Plasmodium falciparum PF3D7_1458100, Protein PET117, putative [Q8IKQ0]

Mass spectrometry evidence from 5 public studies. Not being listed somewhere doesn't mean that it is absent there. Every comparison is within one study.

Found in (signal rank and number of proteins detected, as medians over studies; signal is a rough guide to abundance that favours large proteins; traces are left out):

- cultured cells (Plasmodium falciparum with Homo sapiens); no. 410 of 2500 (1 study)
- gametocytes; no. 740 of 4300 (1 study)
- cultured cells; no. 1600 of 3800 (2 studies, 1200 to 1900)
- asexual blood stage (Plasmodium falciparum with Homo sapiens); no. 2600 of 5900 (1 study)

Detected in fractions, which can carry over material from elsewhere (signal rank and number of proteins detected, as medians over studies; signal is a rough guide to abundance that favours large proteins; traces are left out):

- gametocytes, 35-45% sucrose fraction; no. 340 of 1700 (1 study)